hslO – 33 kDa chaperonin, Pseudomonas aeruginosa

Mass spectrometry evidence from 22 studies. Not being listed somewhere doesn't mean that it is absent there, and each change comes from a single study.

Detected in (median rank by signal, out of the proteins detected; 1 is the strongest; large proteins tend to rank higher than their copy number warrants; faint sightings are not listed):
• pellicle biofilm: rank 600 of 1800 (1 study)
• cultured cells (Pseudomonas aeruginosa with Pseudomonas phage phiKZ): rank 820 of 3000 (2 studies, 630 to 1000)
• intracellular in epithelial cells (Pseudomonas aeruginosa with Homo sapiens): rank 1300 of 4200 (1 study)
• cultured cells: rank 1100 of 2700 (18 studies, middle half 690 to 1300)
• cultured cells (Pseudomonas aeruginosa with Pseudomonas phage WCHPA-P1): rank 1300 of 3400 (1 study)

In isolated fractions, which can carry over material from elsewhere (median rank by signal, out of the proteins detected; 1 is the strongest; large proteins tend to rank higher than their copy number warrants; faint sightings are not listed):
• cultured cells, soluble fraction: rank 520 of 2200 (1 study)

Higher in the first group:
• nutrient-replete growth vs 48 h nitrogen starvation [Pseudomonas aeruginosa UCBPP-PA14 cells in MOPS minimal medium]: 2.7x (n=4)
• 3 h vs 1 h of growth [Pseudomonas aeruginosa PA14 liquid cultures]: 1.9x (n=4)

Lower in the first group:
• 6 h vs 1 h of growth [Pseudomonas aeruginosa PA14 liquid cultures]: 1.6x (n=4)
• 10 h vs 1 h of growth [Pseudomonas aeruginosa PA14 liquid cultures]: 1.5x (n=4)